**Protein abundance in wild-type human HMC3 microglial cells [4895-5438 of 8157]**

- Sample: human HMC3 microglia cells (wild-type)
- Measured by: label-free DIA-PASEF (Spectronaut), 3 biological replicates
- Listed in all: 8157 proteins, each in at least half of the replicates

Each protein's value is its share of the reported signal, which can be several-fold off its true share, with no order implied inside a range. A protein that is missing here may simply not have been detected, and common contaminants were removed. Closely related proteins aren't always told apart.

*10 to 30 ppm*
- A6NM71, PRA1 family protein
- A8K0P2, inorganic diphosphatase
- ABCB10, ATP-binding cassette sub-family B member 10, mitochondrial
- ABL2, Tyrosine-protein kinase ABL2
- ACAD10, Acyl-CoA dehydrogenase family member 10
- ACBD6, Acyl-CoA-binding domain-containing protein 6
- ACD, Adrenocortical dysplasia protein homolog
- ACP2, Lysosomal acid phosphatase
- AFAP1, Actin filament-associated protein 1
- AFG2A, ATPase family gene 2 protein homolog A
- AFTPH, Aftiphilin
- AIDA, Axin interactor, dorsalization-associated protein
- AKAP11, A-kinase anchor protein 11
- ALG13, UDP-N-acetylglucosamine transferase subunit ALG13
- ALG2, Alpha-1,3/1,6-mannosyltransferase ALG2
- ALG5, Dolichyl-phosphate beta-glucosyltransferase
- ALKBH1, Nucleic acid dioxygenase ALKBH1
- ALKBH3, Alpha-ketoglutarate-dependent dioxygenase alkB homolog 3
- AMBRA1, Activating molecule in BECN1-regulated autophagy protein 1
- AMOTL1, Angiomotin-like protein 1
- AMZ2, Archaemetzincin-2
- ANAPC16, Anaphase-promoting complex subunit 16
- ANKIB1, Ankyrin repeat and IBR domain-containing protein 1
- ANKRD11, Ankyrin repeat domain-containing protein 11
- ANKRD2, Ankyrin repeat domain-containing protein 2
- ANKRD50, Ankyrin repeat domain-containing protein 50
- ANKS1A, Ankyrin repeat and SAM domain-containing protein 1A
- ANKS3, Ankyrin repeat and SAM domain-containing protein 3
- ANTKMT, Adenine nucleotide translocase lysine N-methyltransferase
- AP4E1, AP-4 complex subunit epsilon-1
- APAF1, Apoptotic protease-activating factor 1
- APOOL, MICOS complex subunit MIC27
- ARAP3, Arf-GAP with Rho-GAP domain, ANK repeat and PH domain-containing protein 3
- ARG2, Arginase-2, mitochondrial
- ARHGAP27, Rho GTPase-activating protein 27
- ARHGEF11, Rho guanine nucleotide exchange factor 11
- ARHGEF16, Rho guanine nucleotide exchange factor 16
- ARHGEF17, Rho guanine nucleotide exchange factor 17
- ARID1B, AT-rich interactive domain-containing protein 1B
- ARIH2, E3 ubiquitin-protein ligase ARIH2
- ASCC1, Activating signal cointegrator 1 complex subunit 1
- ASF1A, Histone chaperone ASF1A
- ASPM, Abnormal spindle-like microcephaly-associated protein
- ATE1, Arginyl-tRNA--protein transferase 1
- ATG101, Autophagy-related protein 101
- ATG5, Autophagy protein 5
- ATP6AP1, V-type proton ATPase subunit S1
- AVL9, Late secretory pathway protein AVL9 homolog
- B3KT81, cDNA FLJ37836 fis, clone BRSSN2010587, weakly similar to Homo sapiens MDN1, midasin homolog (yeast) (MDN1), mRNA
- B4DY32, Asparagine synthetase [glutamine-hydrolyzing]
- B4DZJ6, cDNA FLJ54706, highly similar to Ubiquitin-associated protein 2-like
- B7Z532, 60 kDa heat shock protein, mitochondrial
- BCAS3, BCAS3 microtubule associated cell migration factor
- BCAS4, Breast carcinoma-amplified sequence 4
- BCL7C, B-cell CLL/lymphoma 7 protein family member C
- BCL9L, B-cell CLL/lymphoma 9-like protein
- BCR/ABL, non-specific protein-tyrosine kinase
- BDH1, D-beta-hydroxybutyrate dehydrogenase, mitochondrial
- BEND3, BEN domain-containing protein 3
- BIRC2, Baculoviral IAP repeat containing 2
- BIVM-ERCC5, BIVM-ERCC5 readthrough
- BLOC1S6, Biogenesis of lysosome-related organelles complex 1 subunit 6
- BLTP2, Bridge-like lipid transfer protein family member 2
- BMP2K, BMP-2-inducible protein kinase
- BORCS5, BLOC-1-related complex subunit 5
- BRCC3, Lys-63-specific deubiquitinase BRCC36
- BUD13, BUD13 homolog
- BUD23, 18S rRNA (guanine-N(7))-methyltransferase
- C1orf174, UPF0688 protein C1orf174
- C2orf69, Mitochondrial protein C2orf69
- C2orf76, UPF0538 protein C2orf76
- C3orf38, Uncharacterized protein C3orf38
- C5orf22, UPF0489 protein C5orf22
- C8orf82, UPF0598 protein C8orf82
- CA13, Carbonic anhydrase 13
- CACNA2D1, Voltage-dependent calcium channel subunit alpha-2/delta-1
- CACTIN, Splicing factor Cactin
- CAMKK2, Calcium/calmodulin-dependent protein kinase kinase 2
- CAMLG, Guided entry of tail-anchored proteins factor CAMLG
- CAMSAP1, Calmodulin-regulated spectrin-associated protein 1
- CASKIN2, Caskin-2
- CASP9, Caspase-9
- CBLB, E3 ubiquitin-protein ligase CBL
- CBX4, E3 SUMO-protein ligase CBX4
- CC2D1B, Coiled-coil and C2 domain-containing protein 1B
- CCDC90B, Coiled-coil domain-containing protein 90B, mitochondrial
- CCNE2, G1/S-specific cyclin-E2
- CD70, CD70 antigen
- CDC42EP2, Cdc42 effector protein 2
- CDC6, Cell division control protein 6 homolog
- CDCA7L, Cell division cycle-associated 7-like protein
- CDK5RAP2, CDK5 regulatory subunit-associated protein 2
- CDK8, Cyclin-dependent kinase 8
- CDKN1C, Cyclin-dependent kinase inhibitor 1C
- CDR2, Cerebellar degeneration-related protein 2
- CEP41, Centrosomal protein of 41 kDa
- CEP44, Centrosomal protein of 44 kDa
- CEPT1, Choline/ethanolaminephosphotransferase 1
- CERCAM, Inactive glycosyltransferase 25 family member 3
- CES2, Cocaine esterase
- CGN, Cingulin
- CHAC2, Glutathione-specific gamma-glutamylcyclotransferase 2
- CHCHD5, Coiled-coil-helix-coiled-coil-helix domain-containing protein 5
- CHCHD6, MICOS complex subunit MIC25
- CHD1L, Chromodomain-helicase-DNA-binding protein 1-like
- CHD6, Chromodomain-helicase-DNA-binding protein 6
- CHURC1-FNTB, Protein farnesyltransferase subunit beta
- CLCC1, Chloride channel CLIC-like protein 1
- CLK3, Dual specificity protein kinase CLK3
- CNNM4, Metal transporter CNNM4
- CNOT10, CCR4-NOT transcription complex subunit 10
- CNOT6L, CCR4-NOT transcription complex subunit 6-like
- COA7, Cytochrome c oxidase assembly factor 7
- COG6, Conserved oligomeric Golgi complex subunit 6
- COL12A1, Collagen alpha-1(XII) chain
- COL4A1, Collagen alpha-1(IV) chain
- COL5A1, Collagen alpha-1(V) chain
- COMMD7, COMM domain-containing protein 7
- COQ6, Ubiquinone biosynthesis monooxygenase COQ6, mitochondrial
- COQ8B, Atypical kinase COQ8B, mitochondrial
- COX7A2L, Cytochrome c oxidase subunit 7A2-like, mitochondrial
- CROCC, Rootletin
- CRYBG3, Very large A-kinase anchor protein
- CSNK1E, Casein kinase I isoform epsilon
- CTC1, CST complex subunit CTC1
- CTSH, Pro-cathepsin H
- CTU1, Cytoplasmic tRNA 2-thiolation protein 1
- CUEDC1, CUE domain-containing protein 1
- CUL7, Cullin-7
- CYFIP2, Cytoplasmic FMR1-interacting protein 2
- CYLD, Ubiquitin carboxyl-terminal hydrolase CYLD
- CYLN2, Cytoplasmic linker 2, isoform CRA_b
- DAG1, Dystroglycan 1
- DAGLB, Diacylglycerol lipase-beta
- DCAKD, Dephospho-CoA kinase domain-containing protein
- DCP1A, mRNA-decapping enzyme 1A
- DENND2B, DENN domain-containing protein 2B
- DENND3, DENN domain containing 3
- DERPC, Decreased expression in renal and prostate cancer protein
- DMAC2L, ATP synthase subunit s, mitochondrial
- DMXL2, DmX-like protein 2
- DNA2, DNA replication ATP-dependent helicase/nuclease DNA2
- DNAJB2, DnaJ homolog subfamily B member 2
- DNAL1, Dynein axonemal light chain 1
- DPCD, Protein DPCD
- DPYD, Dihydropyrimidine dehydrogenase [NADP(+)]
- DTNBP1, Dysbindin
- DUSP11, Dual specificity phosphatase 11
- DYNLT3, Dynein light chain Tctex-type 3
- DYRK1A, Dual specificity tyrosine-phosphorylation-regulated kinase 1A
- EEF2K, Eukaryotic elongation factor 2 kinase
- EHHADH, Peroxisomal bifunctional enzyme
- EIF2AK1, Eukaryotic translation initiation factor 2-alpha kinase 1
- EIF4EBP1, Eukaryotic translation initiation factor 4E-binding protein 1
- ELL, RNA polymerase II elongation factor ELL
- ELP5, Elongator complex protein 5
- EMC7, Endoplasmic reticulum membrane protein complex subunit 7
- EMC8, ER membrane protein complex subunit 8
- ENDOG, Endonuclease G, mitochondrial
- ENY2, Transcription and mRNA export factor ENY2
- EPHB4, Ephrin type-B receptor 4
- ERCC6, DNA excision repair protein ERCC-6
- ERGIC1, Endoplasmic reticulum-Golgi intermediate compartment protein 1
- ERGIC3, Endoplasmic reticulum-Golgi intermediate compartment protein 3
- ERI1, 3'-5' exoribonuclease 1
- ESPL1, Separin
- EXOC6, Exocyst complex component 6
- EXOG, Nuclease EXOG, mitochondrial
- EYA3, Protein phosphatase EYA3
- FADS3, Fatty acid desaturase 3
- FAM136A, Protein FAM136A
- FAM169A, Soluble lamin-associated protein of 75 kDa
- FAM210B, Protein FAM210B, mitochondrial
- FANCA, Fanconi anemia group A protein
- FANCG, Fanconi anemia group G protein
- FARP2, FERM, ARHGEF and pleckstrin domain-containing protein 2
- FBXO30, F-box only protein 30
- FBXW11, F-box/WD repeat-containing protein 11
- FCHO2, F-BAR domain only protein 2
- FER, Tyrosine-protein kinase Fer
- FEZ2, Fasciculation and elongation protein zeta-2
- FIRRM, FIGNL1-interacting regulator of recombination and mitosis
- FNBP1L, Formin-binding protein 1-like
- FNIP1, Folliculin-interacting protein 1
- FOCAD, Focadhesin
- FOXP4, Forkhead box protein P4
- FRMD4A, FERM domain-containing protein 4A
- FRMD6, FERM domain-containing protein 6
- FTH1, Ferritin heavy chain
- FUT11, GDP-fucose protein O-fucosyltransferase 4
- FXN, Frataxin, mitochondrial
- FYCO1, FYVE and coiled-coil domain-containing protein 1
- GCC1, GRIP and coiled-coil domain-containing protein 1
- GIGYF1, GRB10-interacting GYF protein 1
- GMEB2, Glucocorticoid modulatory element-binding protein 2
- GMPR, GMP reductase 1
- GNB4, Guanine nucleotide-binding protein subunit beta-4
- GNPDA2, Glucosamine-6-phosphate deaminase 2
- GPC4, Glypican-4
- GPRASP2, G-protein coupled receptor-associated sorting protein 2
- GRAMD2B, GRAM domain-containing protein 2B
- GTF2H2, General transcription factor IIH subunit 2
- GULP1, PTB domain-containing engulfment adapter protein 1
- HAX1, HCLS1-associated protein X-1
- hCG_2017386, Nuclear nucleic acid-binding protein C1D
- HIRA, Protein HIRA
- HMCES, Abasic site processing protein HMCES
- HMGXB4, HMG domain-containing protein 4
- HNRNPLL, Heterogeneous nuclear ribonucleoprotein L-like
- HPS3, BLOC-2 complex member HPS3
- HSD17B7, 3-keto-steroid reductase/17-beta-hydroxysteroid dehydrogenase 7
- IFT56, Intraflagellar transport protein 56
- INO80, Chromatin-remodeling ATPase INO80
- INPP5B, Type II inositol 1,4,5-trisphosphate 5-phosphatase
- INPP5K, Inositol polyphosphate 5-phosphatase K
- INTS10, Integrator complex subunit 10
- INTS2, Integrator complex subunit 2, isoform CRA_a
- IRF9, Interferon regulatory factor 9
- ITGB3BP, Integrin beta 3 binding protein (Beta3-endonexin), isoform CRA_a
- JMJD1C, Probable JmjC domain-containing histone demethylation protein 2C
- JUND, Transcription factor JunD
- KAT8, Histone acetyltransferase KAT8
- KATNAL1, Katanin p60 ATPase-containing subunit A-like 1
- KATNB1, Katanin p80 WD40 repeat-containing subunit B1
- KDM5A, Lysine-specific demethylase 5A
- KDM6A, Lysine-specific demethylase 6A
- KIAA0415, KIAA0415 gene product
- KIAA1191, Putative monooxygenase p33MONOX
- KIDINS220, Kinase D-interacting substrate of 220 kDa
- KIF18B, Kinesin-like protein KIF18B
- KIFAP3, Kinesin-associated protein 3
- KMT2C, Histone-lysine N-methyltransferase 2C
- KYAT1, Kynurenine--oxoglutarate transaminase 1
- LCOR, Ligand-dependent corepressor
- LIG4, DNA ligase 4
- LIMK2, LIM domain kinase 2
- LIN9, Protein lin-9 homolog
- LLGL2, LLGL scribble cell polarity complex component 2
- LPCAT4, Lysophospholipid acyltransferase LPCAT4
- LPIN1, Phosphatidate phosphatase LPIN1
- LRATD2, Protein LRATD2
- LSM3, U6 snRNA-associated Sm-like protein LSm3
- LYPLAL1, Lysophospholipase-like protein 1
- LYRM4, LYR motif-containing protein 4
- MACO1, Macoilin
- MAD2L2, Mitotic spindle assembly checkpoint protein MAD2B
- MAML1, Mastermind-like protein 1
- MANBA, Beta-mannosidase
- MAP2K7, Dual specificity mitogen-activated protein kinase kinase 7
- MAPK7, Mitogen-activated protein kinase 7
- MAPKAPK2, MAP kinase-activated protein kinase 2
- MARCHF5, E3 ubiquitin-protein ligase MARCHF5
- MATN2, Matrilin-2
- MBD1, Methyl-CpG-binding domain protein 1
- MDK, Midkine
- MECR, Enoyl-[acyl-carrier-protein] reductase, mitochondrial
- MED11, Mediator of RNA polymerase II transcription subunit 11
- MED13L, Mediator of RNA polymerase II transcription subunit 13-like
- MED18, Mediator of RNA polymerase II transcription subunit 18
- MELK, Maternal embryonic leucine zipper kinase
- MFN1, Mitofusin-1
- MGARP, Protein MGARP
- MGAT2, Alpha-1,6-mannosyl-glycoprotein 2-beta-N-acetylglucosaminyltransferase
- MGMT, Methylated-DNA--protein-cysteine methyltransferase
- MIA2, Melanoma inhibitory activity protein 2
- MICOS10, MICOS complex subunit MIC10
- MIGA1, Mitoguardin 1
- MINDY3, Ubiquitin carboxyl-terminal hydrolase MINDY-3
- MKNK1, MAP kinase-interacting serine/threonine-protein kinase 1
- MKRN1, E3 ubiquitin-protein ligase makorin-1
- MOXD1, DBH-like monooxygenase protein 1
- MPHOSPH8, M-phase phosphoprotein 8
- MRPL32, Large ribosomal subunit protein bL32m
- MRPS34, Small ribosomal subunit protein mS34
- MRTFA, Myocardin-related transcription factor A
- MT1F, Metallothionein-1F
- MTARC2, Mitochondrial amidoxime reducing component 2
- MTBP, Mdm2-binding protein
- MTCL1, Microtubule cross-linking factor 1
- MTMR14, Phosphatidylinositol-3,5-bisphosphate 3-phosphatase MTMR14
- MTNAP1, Mitochondrial nucleoid-associated protein 1
- MTPAP, Poly(A) RNA polymerase, mitochondrial
- MXRA8, Matrix remodeling-associated protein 8
- MYD88, Myeloid differentiation primary response protein MyD88
- MYO19, Unconventional myosin-XIX
- ND1, NADH-ubiquinone oxidoreductase chain 1
- NDUFAF3, NADH dehydrogenase [ubiquinone] 1 alpha subcomplex assembly factor 3
- NDUFAF5, Arginine-hydroxylase NDUFAF5, mitochondrial
- NDUFAF6, NADH dehydrogenase (ubiquinone) complex I, assembly factor 6
- NDUFS7, NADH dehydrogenase [ubiquinone] iron-sulfur protein 7, mitochondrial
- NFIB, Nuclear factor 1 B-type
- NFKBIE, NF-kappa-B inhibitor epsilon
- NFXL1, NF-X1-type zinc finger protein NFXL1
- NIPSNAP3A, Protein NipSnap homolog 3A
- NKTR, NK-tumor recognition protein
- NME4, Nucleoside diphosphate kinase, mitochondrial
- NPRL3, GATOR1 complex protein NPRL3
- NRG1, Pro-neuregulin-1, membrane-bound isoform
- NSMCE1, Non-structural maintenance of chromosomes element 1 homolog
- NSMCE4A, Non-structural maintenance of chromosomes element 4 homolog A
- NUB1, NEDD8 ultimate buster 1
- NUDT15, Nucleotide triphosphate diphosphatase NUDT15
- NUDT19, Acyl-coenzyme A diphosphatase NUDT19
- NUMBL, Numb-like protein
- OCLN, Occludin
- OFD1, Centriole and centriolar satellite protein OFD1
- OGFOD2, 2-oxoglutarate and iron-dependent oxygenase domain-containing protein 2
- ORC1, Origin recognition complex subunit 1
- OSBP2, Oxysterol-binding protein 2
- OSBPL3, Oxysterol-binding protein-related protein 3
- OTUD7B, OTU domain-containing protein 7B
- OXSM, 3-oxoacyl-[acyl-carrier-protein] synthase, mitochondrial
- PAAT, ATPase PAAT
- PAG1, Phosphoprotein associated with glycosphingolipid-enriched microdomains 1
- PAPOLG, Poly(A) polymerase gamma
- PARD6B, Partitioning defective 6 homolog beta
- PARP12, Protein mono-ADP-ribosyltransferase PARP12
- PCDHGC3, Protocadherin gamma-C3
- PCGF2, Polycomb group RING finger protein 2
- PDF, Peptide deformylase, mitochondrial
- PDK2, [Pyruvate dehydrogenase (acetyl-transferring)] kinase isozyme 2, mitochondrial
- PDK3, [Pyruvate dehydrogenase (acetyl-transferring)] kinase isozyme 3, mitochondrial
- PDP1, [Pyruvate dehydrogenase [acetyl-transferring]]-phosphatase 1, mitochondrial
- PEX6, Peroxisomal ATPase PEX6
- PGGT1B, Geranylgeranyl transferase type-1 subunit beta
- PHF21A, PHD finger protein 21A
- PHKG2, Phosphorylase b kinase gamma catalytic chain, liver/testis isoform
- PI4K2B, Phosphatidylinositol 4-kinase type 2-beta
- PIAS4, E3 SUMO-protein ligase PIAS4
- PIK3CD, Phosphatidylinositol 4,5-bisphosphate 3-kinase catalytic subunit delta isoform
- PINX1, PIN2/TERF1-interacting telomerase inhibitor 1
- PKN3, Serine/threonine-protein kinase N3
- PKP2, Plakophilin-2
- PLCD1, 1-phosphatidylinositol 4,5-bisphosphate phosphodiesterase delta-1
- PLCG2, 1-phosphatidylinositol 4,5-bisphosphate phosphodiesterase gamma-2
- PLEKHA5, Pleckstrin homology domain-containing family A member 5
- PLEKHF1, Pleckstrin homology domain-containing family F member 1
- PLEKHO2, Pleckstrin homology domain-containing family O member 2
- PLSCR3, Phospholipid scramblase 3
- PLTP, Phospholipid transfer protein
- PLXNA1, Plexin-A1
- PLXND1, Plexin-D1
- PM20D2, Xaa-Arg dipeptidase
- PMS2, Mismatch repair endonuclease PMS2
- POLD2, DNA polymerase delta subunit 2
- POLG2, DNA polymerase subunit gamma-2
- POLR1D, DNA-directed RNA polymerases I and III subunit RPAC2
- POM121C, Nuclear envelope pore membrane protein POM 121C
- POMK, Protein O-mannose kinase
- POP5, Ribonuclease P/MRP protein subunit POP5
- POT1, Protection of telomeres protein 1
- PPP1R35, Protein phosphatase 1 regulatory subunit 35
- PPP2R5B, Serine/threonine-protein phosphatase 2A 56 kDa regulatory subunit beta isoform
- PRADC1, Protease-associated domain-containing protein 1
- PRKAB2, 5'-AMP-activated protein kinase subunit beta-2
- PRKAR2B, cAMP-dependent protein kinase type II-beta regulatory subunit
- PRKD2, Serine/threonine-protein kinase D2
- PRKD3, Serine/threonine-protein kinase D3
- PRR3, Proline-rich protein 3
- PRTFDC1, Phosphoribosyltransferase domain-containing protein 1
- PTAR1, Protein prenyltransferase alpha subunit repeat-containing protein 1
- PTDSS2, Phosphatidylserine synthase 2
- PTK2B, Protein-tyrosine kinase 2-beta
- PTOV1, Prostate tumor-overexpressed gene 1 protein
- PTRH1, Peptidyl-tRNA hydrolase
- PUS3, tRNA pseudouridine(38/39) synthase
- PUS7L, Pseudouridylate synthase PUS7L
- Q49AG2, cDNA FLJ54845, highly similar to Transmembrane emp24 domain-containing protein 5
- Q6ZNF7, cDNA FLJ16146 fis, clone BRAMY2040159, highly similar to Homo sapiens MRIP-1 mRNA
- QPCTL, Glutaminyl-peptide cyclotransferase-like protein
- QSER1, Glutamine and serine rich 1
- RAB3IL1, Guanine nucleotide exchange factor for Rab-3A
- RABGEF1, Rab5 GDP/GTP exchange factor
- RAD51C, DNA repair protein RAD51 homolog 3
- RAPGEF2, Rap guanine nucleotide exchange factor 2
- RB1CC1, RB1-inducible coiled-coil protein 1
- RBL1, Retinoblastoma-like protein 1
- RBM15B, Putative RNA-binding protein 15B
- RBM23, Probable RNA-binding protein 23
- RBM33, RNA-binding protein 33
- RCBTB1, RCC1 and BTB domain-containing protein 1
- RDH13, Retinol dehydrogenase 13
- RDH14, Retinol dehydrogenase 14
- RERE, Arginine-glutamic acid dipeptide repeats protein
- RFLNB, Refilin-B
- RGPD5, RANBP2-like and GRIP domain-containing protein 5/6
- RIGI, Antiviral innate immune response receptor RIG-I
- RMC1, Regulator of MON1-CCZ1 complex
- RMI1, RecQ-mediated genome instability protein 1
- RMND1, Required for meiotic nuclear division protein 1 homolog
- RNF14, E3 ubiquitin-protein ligase RNF14
- RNF31, E3 ubiquitin-protein ligase RNF31
- ROCK1, Rho-associated protein kinase 1
- RPL26L1, Ribosomal protein uL24-like
- RPS6KB1, Ribosomal protein S6 kinase beta-1
- RPS6KB2, Ribosomal protein S6 kinase beta-2
- RRAGC, Ras-related GTP-binding protein C
- RTN4IP1, NAD(P)H oxidoreductase RTN4IP1, mitochondrial
- RUNDC1, RUN domain-containing protein 1
- RUNX1, Runt-related transcription factor 1
- RWDD1, RWD domain-containing protein 1
- S100A1, Protein S100-A1
- S100A2, Protein S100-A2
- SAMD4B, Protein Smaug homolog 2
- SBF2, SET binding factor 2
- SCARB1, Scavenger receptor class B member 1
- SCNM1, Sodium channel modifier 1
- SDSL, Serine dehydratase-like
- SECISBP2L, Selenocysteine insertion sequence-binding protein 2-like
- SEL1L, Protein sel-1 homolog 1
- SEMA7A, Semaphorin-7A
- SERPINB8, Serpin B8
- SERPINE2, Glia-derived nexin
- SESN2, Sestrin-2
- SETD9, SET domain-containing protein 9
- SFSWAP, Splicing factor, suppressor of white-apricot homolog
- SGSH, N-sulphoglucosamine sulphohydrolase
- SH3RF1, E3 ubiquitin-protein ligase SH3RF1
- SHKBP1, SH3KBP1-binding protein 1
- SIRPA, Tyrosine-protein phosphatase non-receptor type substrate 1
- SIRT7, NAD-dependent protein deacetylase sirtuin-7
- SLC20A2, Sodium-dependent phosphate transporter 2
- SLC25A40, Mitochondrial glutathione transporter SLC25A40
- SLC26A2, Sulfate transporter
- SLC30A1, Proton-coupled zinc antiporter SLC30A1
- SLC35E1, Solute carrier family 35 member E1
- SLC35F2, Solute carrier family 35 member F2
- SLC37A4, Glucose-6-phosphate exchanger SLC37A4
- SLC39A10, Zinc transporter ZIP10
- SLC5A6, Sodium-dependent multivitamin transporter
- SLU7, Pre-mRNA-splicing factor SLU7
- SMAP2, Stromal membrane-associated protein 2
- SMARCD2, SWI/SNF-related matrix-associated actin-dependent regulator of chromatin subfamily D member 2
- SMC6, Structural maintenance of chromosomes protein 6
- SMG7, Nonsense-mediated mRNA decay factor SMG7
- SNRNP35, U11/U12 small nuclear ribonucleoprotein 35 kDa protein
- SNX18, Sorting nexin-18
- SNX27, Sorting nexin-27
- SORT1, Sortilin
- SOWAHC, Ankyrin repeat domain-containing protein SOWAHC
- SP2, Transcription factor Sp2
- SPG7, Mitochondrial inner membrane m-AAA protease component paraplegin
- SPOUT1, 28S rRNA (uridine-N(3))-methyltransferase
- SPRYD7, SPRY domain-containing protein 7
- SRA1, Steroid receptor RNA activator 1
- SSH3, Protein phosphatase Slingshot homolog 3
- STK11IP, Serine/threonine-protein kinase 11-interacting protein
- STK17A, Serine/threonine-protein kinase 17A
- STX10, Syntaxin-10
- STXBP4, Syntaxin-binding protein 4
- SUMF1, Formylglycine-generating enzyme
- SUPT3H, Transcription initiation protein SPT3 homolog
- SURF2, Surfeit locus protein 2
- SYNM, Synemin
- TAF1, Transcription initiation factor TFIID subunit 1
- TAF1B, TATA box-binding protein-associated factor RNA polymerase I subunit B
- TANC2, Protein TANC2
- TANGO6, Transport and Golgi organization protein 6 homolog
- TARBP2, RISC-loading complex subunit TARBP2
- TBC1D17, TBC1 domain family member 17
- TBC1D22A, TBC1 domain family member 22A
- TBC1D22B, TBC1 domain family member 22B
- TBC1D7, TBC1 domain family member 7
- TCF25, Ribosome quality control complex subunit TCF25
- TCP11L1, T-complex protein 11-like protein 1
- TEAD1, Transcriptional enhancer factor TEF-1
- TGFB1, Transforming growth factor beta-1 proprotein
- TGFB2, Transforming growth factor beta-2 proprotein
- TGS1, Trimethylguanosine synthase
- TICRR, Treslin
- TIMP3, Metalloproteinase inhibitor 3
- TLK1, Serine/threonine-protein kinase tousled-like 1
- TMEM209, Transmembrane protein 209
- TMEM237, Transmembrane protein 237
- TMEM259, Membralin
- TMEM30A, Cell cycle control protein 50A
- TMEM41B, Transmembrane protein 41B
- TMEM70, Transmembrane protein 70, mitochondrial
- TMEM97, Sigma intracellular receptor 2
- TNFRSF10B, Tumor necrosis factor receptor superfamily member 10B
- TNKS, Poly [ADP-ribose] polymerase tankyrase-1
- TNRC6A, Trinucleotide repeat-containing gene 6A protein
- TNRC6B, Trinucleotide repeat-containing gene 6B protein
- TOM1L1, TOM1-like protein 1
- TOR2A, Torsin-2A
- TRADD, Tumor necrosis factor receptor type 1-associated DEATH domain protein
- TRAPPC11, Trafficking protein particle complex subunit 11
- TRAPPC8, Trafficking protein particle complex subunit 8
- TRIM16, Tripartite motif-containing protein 16
- TRIM38, E3 ubiquitin-protein ligase TRIM38
- TRUB2, Pseudouridylate synthase TRUB2, mitochondrial
- TSC1-PDGFRB, receptor protein-tyrosine kinase
- TSC22D2, TSC22 domain family protein 2
- TSC22D4, TSC22 domain family protein 4
- TSEN54, tRNA-splicing endonuclease subunit Sen54
- TSPAN14, Tetraspanin-14
- TTC17, Tetratricopeptide repeat domain 17
- TTC28, Tetratricopeptide repeat protein 28
- TTC33, Tetratricopeptide repeat protein 33
- TTC39B, Tetratricopeptide repeat protein 39B
- TUBGCP4, Gamma-tubulin complex component 4
- TUBGCP5, Gamma-tubulin complex component 5
- TVP23C/TVP23B, Golgi apparatus membrane protein TVP23 homolog C
- TXNL4B, Thioredoxin-like protein 4B
- UBA7, Ubiquitin-like modifier-activating enzyme 7
- UBE2B, Ubiquitin-conjugating enzyme E2 B
- UBE2J2, Ubiquitin-conjugating enzyme E2 J2
- UBE2V2, Ubiquitin-conjugating enzyme E2 variant 2
- UBE2W, Ubiquitin-conjugating enzyme E2 W
- UFC1, Ubiquitin-fold modifier-conjugating enzyme 1
- UQCC3, Ubiquinol-cytochrome-c reductase complex assembly factor 3
- UQCR10, Cytochrome b-c1 complex subunit 9
- UTP11, Probable U3 small nucleolar RNA-associated protein 11
- UXT, Protein UXT
- VEZT, Vezatin
- VIPAS39, Spermatogenesis-defective protein 39 homolog
- VPS26C, Vacuolar protein sorting-associated protein 26C
- VPS37C, Vacuolar protein sorting-associated protein 37C
- VPS41, Vacuolar protein sorting-associated protein 41 homolog
- WASH, Actin nucleation promoting factor
- WDFY3, WD repeat and FYVE domain-containing protein 3
- WDR20, WD repeat-containing protein 20
- WDR45, WD repeat domain phosphoinositide-interacting protein 4
- WDSUB1, WD repeat, SAM and U-box domain-containing protein 1
- WIZ, Protein Wiz
- XIAP, E3 ubiquitin-protein ligase XIAP
- YEATS2, YEATS domain-containing protein 2
- YIPF3, Protein YIPF3
- YJU2, Splicing factor YJU2
- YTHDC1, YTH domain-containing protein 1
- ZCCHC17, Zinc finger CCHC domain-containing protein 17
- ZCCHC4, rRNA N(6)-adenosine-methyltransferase ZCCHC4
- ZFP36L2, mRNA decay activator protein ZFP36L2
- ZHX2, Zinc fingers and homeoboxes protein 2
- ZNF280C, Zinc finger protein 280C
- ZNF292, Zinc finger protein 292
- ZNF346, Zinc finger protein 346
- ZNF451, E3 SUMO-protein ligase ZNF451
- ZNF592, Zinc finger protein 592
- ZNF644, Zinc finger protein 644
- ZNF800, Zinc finger protein 800
- ZNFX1, NFX1-type zinc finger-containing protein 1
- ZNHIT6, Box C/D snoRNA protein 1
- ZYG11B, Protein zyg-11 homolog B